egt1 Ergothioneine biosynthesis protein 1, Schizosaccharomyces pombe

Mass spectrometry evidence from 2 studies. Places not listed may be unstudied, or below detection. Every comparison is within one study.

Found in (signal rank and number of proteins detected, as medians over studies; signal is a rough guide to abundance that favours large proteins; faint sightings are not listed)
  cultured cells; no. 2100 of 3600 (1 study)

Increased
  phosphate-free medium for 4 h vs before starvation — Schizosaccharomyces pombe whole-cell lysates — 2.4×
  phosphate-free medium for 8 h vs before starvation — Schizosaccharomyces pombe whole-cell lysates — 4.2×
  phosphate-free medium for 12 h vs before starvation — Schizosaccharomyces pombe whole-cell lysates — 3.2×
  phosphate-free medium for 24 h vs before starvation — Schizosaccharomyces pombe whole-cell lysates — 2×